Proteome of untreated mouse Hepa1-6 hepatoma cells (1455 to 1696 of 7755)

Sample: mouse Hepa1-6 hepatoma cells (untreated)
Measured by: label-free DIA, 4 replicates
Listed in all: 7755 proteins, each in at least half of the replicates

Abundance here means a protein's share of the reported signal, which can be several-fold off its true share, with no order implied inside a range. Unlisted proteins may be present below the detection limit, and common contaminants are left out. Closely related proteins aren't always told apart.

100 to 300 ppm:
Chd4 (Chromodomain-helicase-DNA-binding protein 4)
Csnk1a1 (Casein kinase I isoform alpha)
Dpy30 (Protein dpy-30 homolog)
Huwe1 (E3 ubiquitin-protein ligase HUWE1)
Nit1 (Deaminated glutathione amidase)
Plrg1 (Pleiotropic regulator 1)
Ptrh2 (Peptidyl-tRNA hydrolase 2, mitochondrial)
Pyroxd2 (Pyridine nucleotide-disulfide oxidoreductase domain-containing protein 2)
Septin7 (Septin-7)
Smad2 (Mothers against decapentaplegic homolog 2)
Tp53bp2 (Apoptosis-stimulating of p53 protein 2)

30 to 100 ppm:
Aaas (Aladin)
Abcf2 (ATP-binding cassette sub-family F member 2)
Acadvl (Very long-chain specific acyl-CoA dehydrogenase, mitochondrial)
Acsl4 (Long-chain-fatty-acid--CoA ligase 4)
Adar (Double-stranded RNA-specific adenosine deaminase)
Afdn (Afadin)
Agpat3 (1-acyl-sn-glycerol-3-phosphate acyltransferase gamma)
Ak6 (Adenylate kinase isoenzyme 6)
Alcam (CD166 antigen)
Anp32e (Acidic leucine-rich nuclear phosphoprotein 32 family member E)
Ap2m1 (AP-2 complex subunit mu)
Apool (MICOS complex subunit Mic27)
Arcn1 (Coatomer subunit delta)
Arhgap11a (Rho GTPase-activating protein 11A)
Arl3 (ADP-ribosylation factor-like protein 3)
Arln (Sarcoplasmic/endoplasmic reticulum calcium ATPase regulator ARLN)
Arpc5l (Actin-related protein 2/3 complex subunit 5-like protein)
Atad3a (ATPase family AAA domain-containing protein 3A)
Atp1b1 (Sodium/potassium-transporting ATPase subunit beta-1)
Atp5mj (ATP synthase F(0) complex subunit j, mitochondrial)
Atp6v0a1 (V-type proton ATPase 116 kDa subunit a 1)
Atp6v1g1 (V-type proton ATPase subunit G 1)
Aurkb (Aurora kinase B)
Bag3 (BAG family molecular chaperone regulator 3)
Bag6 (Large proline-rich protein BAG6)
Bcas2 (Pre-mRNA-splicing factor SPF27)
Bid (BH3-interacting domain death agonist)
Btf3l4 (Transcription factor BTF3 homolog 4)
Bzw2 (eIF5-mimic protein 1)
Cab39 (Calcium-binding protein 39)
Camk2d (Calcium/calmodulin-dependent protein kinase type II subunit delta)
Capn5 (Calpain-5)
Cbx1 (Chromobox protein homolog 1)
Cdipt (CDP-diacylglycerol--inositol 3-phosphatidyltransferase)
Cep170 (Centrosomal protein of 170 kDa)
Chchd3 (MICOS complex subunit Mic19)
Chmp3 (Charged multivesicular body protein 3)
Cit (Citron Rho-interacting kinase)
Ckap4 (Cytoskeleton-associated protein 4)
Cnot1 (CCR4-NOT transcription complex subunit 1)
Coa3 (Cytochrome c oxidase assembly factor 3 homolog, mitochondrial)
Colgalt1 (Procollagen galactosyltransferase 1)
Copg1 (Coatomer subunit gamma-1)
Cotl1 (Coactosin-like protein)
Cpt2 (Carnitine O-palmitoyltransferase 2, mitochondrial)
Csnk2a2 (Casein kinase II subunit alpha')
Csrp2 (Cysteine and glycine-rich protein 2)
Cul3 (Cullin-3)
Cul4b (Cullin-4B)
Dap3 (Small ribosomal subunit protein mS29)
Dbnl (Drebrin-like protein)
Dctn1 (Dynactin subunit 1)
Dhodh (Dihydroorotate dehydrogenase (quinone), mitochondrial)
Dmap1 (DNA methyltransferase 1-associated protein 1)
Dnm1l (Dynamin-1-like protein)
Drg2 (Developmentally-regulated GTP-binding protein 2)
Dtymk (Thymidylate kinase)
Dynll2 (Dynein light chain 2, cytoplasmic)
Ebna1bp2 (Probable rRNA-processing protein EBP2)
Eif2a (Eukaryotic translation initiation factor 2A)
Eif4ebp1 (Eukaryotic translation initiation factor 4E-binding protein 1)
Eif4g2 (Eukaryotic translation initiation factor 4 gamma 2)
Ezh2 (Histone-lysine N-methyltransferase EZH2)
Fam91a1 (Protein FAM91A1)
Fam98a (Protein FAM98A)
Farsa (Phenylalanine--tRNA ligase alpha subunit)
Fermt2 (Fermitin family homolog 2)
Fkbp11 (Peptidyl-prolyl cis-trans isomerase FKBP11)
Flii (Protein flightless-1 homolog)
Fmnl3 (Formin-like protein 3)
Fxr2 (RNA-binding protein FXR2)
Gaa (Lysosomal alpha-glucosidase)
Gak (Cyclin-G-associated kinase)
Gipc2 (PDZ domain-containing protein GIPC2)
Glrx5 (Glutaredoxin-related protein 5, mitochondrial)
Gnaq (Guanine nucleotide-binding protein G(q) subunit alpha)
Gtf2h4 (General transcription factor IIH subunit 4)
Gtpbp1 (GTP-binding protein 1)
Hadha (Trifunctional enzyme subunit alpha, mitochondrial)
Haus7 (HAUS augmin-like complex subunit 7)
Hdac6 (Protein deacetylase HDAC6)
Hnrnpdl (Heterogeneous nuclear ribonucleoprotein D-like)
Hnrnph2 (Heterogeneous nuclear ribonucleoprotein H2)
Hypk (Huntingtin-interacting protein K)
Impa1 (Inositol monophosphatase 1)
Itpa (Inosine triphosphate pyrophosphatase)
Jagn1 (Protein jagunal homolog 1)
Jmjd1c (Probable JmjC domain-containing histone demethylation protein 2C)
Kif3a (Kinesin-like protein KIF3A)
Lamb2 (Laminin subunit beta-2)
Lamtor3 (Ragulator complex protein LAMTOR3)
Lgals2 (Galectin-2)
Lmbrd1 (Lysosomal cobalamin transport escort protein LMBD1)
Lmf2 (Lipase maturation factor 2)
Macir (Macrophage immunometabolism regulator)
Mad2l1 (Mitotic spindle assembly checkpoint protein MAD2A)
Maff (Transcription factor MafF)
Map1s (Microtubule-associated protein 1S)
Mcm3ap (Germinal-center associated nuclear protein)
Mettl3 (N(6)-adenosine-methyltransferase catalytic subunit METTL3)
Mical2 ([F-actin]-monooxygenase MICAL2)
Mob1b (MOB kinase activator 1B)
Mri1 (Methylthioribose-1-phosphate isomerase)
Mrpl43 (Large ribosomal subunit protein mL43)
Mtatp8 (ATP synthase F(0) complex subunit 8)
Myo5b (Unconventional myosin-Vb)
Nae1 (NEDD8-activating enzyme E1 regulatory subunit)
Nckap1 (Nck-associated protein 1)
Ncln (BOS complex subunit NCLN)
Ndufa13 (NADH dehydrogenase [ubiquinone] 1 alpha subcomplex subunit 13)
Ndufa2 (NADH dehydrogenase [ubiquinone] 1 alpha subcomplex subunit 2)
Ndufaf1 (Complex I intermediate-associated protein 30, mitochondrial)
Ndufs2 (NADH dehydrogenase [ubiquinone] iron-sulfur protein 2, mitochondrial)
Ndufs3 (NADH dehydrogenase [ubiquinone] iron-sulfur protein 3, mitochondrial)
Ndufs8 (NADH dehydrogenase [ubiquinone] iron-sulfur protein 8, mitochondrial)
Ndufv1 (NADH dehydrogenase [ubiquinone] flavoprotein 1, mitochondrial)
Nectin2 (Nectin-2)
Nedd4l (E3 ubiquitin-protein ligase NEDD4-like)
Niban2 (Protein Niban 2)
Nisch (Nischarin)
Nop16 (Nucleolar protein 16)
Nqo2 (Ribosyldihydronicotinamide dehydrogenase [quinone])
Nsmaf (Protein FAN)
Nudcd2 (NudC domain-containing protein 2)
Nudt5 (ADP-sugar pyrophosphatase)
Nup155 (Nuclear pore complex protein Nup155)
Nup160 (Nuclear pore complex protein Nup160)
Nup62 (Nuclear pore glycoprotein p62)
Osbp (Oxysterol-binding protein 1)
Pak2 (Serine/threonine-protein kinase PAK 2)
Pals2 (Protein PALS2)
Parp4 (Protein mono-ADP-ribosyltransferase PARP4)
Pbdc1 (Protein PBDC1)
Pcdhga4 (Protocadherin gamma-A4)
Pcf11 (Pre-mRNA cleavage complex 2 protein Pcf11)
Pcmt1 (Protein-L-isoaspartate(D-aspartate) O-methyltransferase)
Pcyox1 (Prenylcysteine oxidase 1)
Pdk1 ([Pyruvate dehydrogenase (acetyl-transferring)] kinase isozyme 1, mitochondrial)
Pdxdc1 (Pyridoxal-dependent decarboxylase domain-containing protein 1)
Pes1 (Pescadillo homolog)
Pklr (Pyruvate kinase PKLR)
Plcb3 (1-phosphatidylinositol 4,5-bisphosphate phosphodiesterase beta-3)
Plscr1 (Phospholipid scramblase 1)
Pmpcb (Mitochondrial-processing peptidase subunit beta)
Polr2j (DNA-directed RNA polymerase II subunit RPB11)
Ppih (Peptidyl-prolyl cis-trans isomerase H)
Ppil1 (Peptidyl-prolyl cis-trans isomerase-like 1)
Ppm1g (Protein phosphatase 1G)
Ppp1r13l (RelA-associated inhibitor)
Prps1 (Ribose-phosphate pyrophosphokinase 1)
Prpsap1 (Phosphoribosyl pyrophosphate synthase-associated protein 1)
Prune1 (Exopolyphosphatase PRUNE1)
Prxl2a (Peroxiredoxin-like 2A)
Psip1 (PC4 and SFRS1-interacting protein)
Psph (Phosphoserine phosphatase)
Ptms (Parathymosin)
Rab35 (Ras-related protein Rab-35)
Rab5b (Ras-related protein Rab-5B)
Rab7b (Ras-related protein Rab-7b)
Rad51 (DNA repair protein RAD51 homolog 1)
Rad51ap1 (RAD51-associated protein 1)
Rap2b (Ras-related protein Rap-2b)
Rbpms (RNA-binding protein with multiple splicing)
Reep1 (Receptor expression-enhancing protein 1)
Rngtt (mRNA-capping enzyme)
Rnpep (Aminopeptidase B)
Rras2 (Ras-related protein R-Ras2)
Rrp1 (Ribosomal RNA processing protein 1 homolog A)
RtcA (RNA 3'-terminal phosphate cyclase)
Sar1a (Small COPII coat GTPase SAR1A)
Scly (Selenocysteine lyase)
Sdhb (Succinate dehydrogenase [ubiquinone] iron-sulfur subunit, mitochondrial)
Sec11a (Signal peptidase complex catalytic subunit SEC11A)
Sec61a1 (Protein transport protein Sec61 subunit alpha isoform 1)
Septin11 (Septin-11)
Serinc1 (Serine incorporator 1)
Sf3b5 (Splicing factor 3B subunit 5)
Sh3glb2 (Endophilin-B2)
Skic8 (Superkiller complex protein 8)
Skt (Sickle tail protein)
Smu1 (WD40 repeat-containing protein SMU1)
Snrpb2 (U2 small nuclear ribonucleoprotein B'')
Srrm1 (Serine/arginine repetitive matrix protein 1)
Srrm2 (Serine/arginine repetitive matrix protein 2)
Ssrp1 (FACT complex subunit SSRP1)
Stard13 (StAR-related lipid transfer protein 13)
Stat6 (Signal transducer and transcription activator 6)
Stt3a (Dolichyl-diphosphooligosaccharide--protein glycosyltransferase subunit STT3A)
Stub1 (E3 ubiquitin-protein ligase CHIP)
Stx12 (Syntaxin-12)
Stx7 (Syntaxin-7)
Sumo1 (Small ubiquitin-related modifier 1)
Svil (Supervillin)
Tap1 (Antigen peptide transporter 1)
Tbcb (Tubulin-folding cofactor B)
Tecr (Very-long-chain enoyl-CoA reductase)
Tfip11 (Tuftelin-interacting protein 11)
Thrap3 (Thyroid hormone receptor-associated protein 3)
Thumpd1 (THUMP domain-containing protein 1)
Timm23 (Mitochondrial import inner membrane translocase subunit Tim23)
Timm50 (Mitochondrial import inner membrane translocase subunit TIM50)
Tjp2 (Tight junction protein 2)
Tmx3 (Protein disulfide-isomerase TMX3)
Toe1 (Target of EGR1 protein 1)
Tollip (Toll-interacting protein)
Tom1 (Target of Myb1 membrane trafficking protein)
Tomm20 (Mitochondrial import receptor subunit TOM20 homolog)
Tpd52 (Tumor protein D52)
Trappc3 (Trafficking protein particle complex subunit 3)
Trnt1 (CCA tRNA nucleotidyltransferase 1, mitochondrial)
Trrap (Transformation/transcription domain-associated protein)
Tsg101 (Tumor susceptibility gene 101 protein)
Tsnax (Translin-associated protein X)
Tspan9 (Tetraspanin-9)
Ttf1 (Transcription termination factor 1)
Ube2c (Ubiquitin-conjugating enzyme E2 C)
Ube2h (Ubiquitin-conjugating enzyme E2 H)
Ube2m (NEDD8-conjugating enzyme Ubc12)
Ubfd1 (Ubiquitin domain-containing protein UBFD1)
Ubqln2 (Ubiquilin-2)
Usp10 (Ubiquitin carboxyl-terminal hydrolase 10)
Vps4b (Vacuolar protein sorting-associated protein 4B)
Vta1 (Vacuolar protein sorting-associated protein VTA1 homolog)
Vwa5a (von Willebrand factor A domain-containing protein 5A)
Wdr75 (WD repeat-containing protein 75)
Wipi2 (WD repeat domain phosphoinositide-interacting protein 2)
Ykt6 (Synaptobrevin homolog YKT6)
Ythdf1 (YTH domain-containing family protein 1)
Ythdf3 (YTH domain-containing family protein 3)
Zc3h14 (Zinc finger CCCH domain-containing protein 14)
Zc3hav1 (Zinc finger CCCH-type antiviral protein 1)